Title: NDUFAF1 (NADH:ubiquinone oxidoreductase complex assembly factor 1) in Chlorocebus sabaeus

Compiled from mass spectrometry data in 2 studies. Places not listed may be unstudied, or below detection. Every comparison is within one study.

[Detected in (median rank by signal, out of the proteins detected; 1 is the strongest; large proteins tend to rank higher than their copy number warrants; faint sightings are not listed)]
* Vero E6 cells (Chlorocebus sabaeus with Severe acute respiratory syndrome coronavirus 2)  no. 2400 of 6100 (1 study)
* Vero E6 cells  no. 2500 of 6100 (1 study)
* COS-7 cells  no. 4500 of 7900 (1 study)